# BCAT1 (Branched-chain-amino-acid aminotransferase), Felis catus [A0ABI7XPE7]

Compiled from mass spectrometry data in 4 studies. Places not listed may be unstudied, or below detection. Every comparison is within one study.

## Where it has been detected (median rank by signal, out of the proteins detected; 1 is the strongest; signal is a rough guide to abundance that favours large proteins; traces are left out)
* oocytes: #540 of 3200 (1 study)
* connective tissue: #520 of 1800 (1 study)
* renal medulla: #750 of 2400 (1 study)
* skeletal muscle: #750 of 2100 (1 study)
* renal cortex: #1000 of 2600 (1 study)
* brain: #820 of 1300 (1 study)